Plasmodium falciparum PF3D7_0907200, GTPase-activating protein, putative

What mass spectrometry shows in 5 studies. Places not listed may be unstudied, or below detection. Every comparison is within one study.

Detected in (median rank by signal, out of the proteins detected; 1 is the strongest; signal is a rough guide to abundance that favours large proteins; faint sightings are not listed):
* cultured cells (Plasmodium falciparum with Homo sapiens) | rank 1600 of 2600 (1 study)
* asexual blood stage (Plasmodium falciparum with Homo sapiens) | rank 2600 of 5900 (1 study)
* cultured cells | rank 2200 of 3800 (2 studies)
* gametocytes | rank 2400 of 4300 (1 study)

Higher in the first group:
* DPL deletion vs wild type, day 6 — Plasmodium falciparum IGP2 gametocytes in cultured human red blood cells — 1.8× (n=4)

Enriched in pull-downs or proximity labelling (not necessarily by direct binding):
* rapalog-induced miniTurbo recruitment to PfVAP vs no rapalog — streptavidin pull-downs from Plasmodium falciparum 3D7 blood-stage parasites expressing 2xFKBP-PfVAP and FRB-miniTurbo — 2.7× (n=3)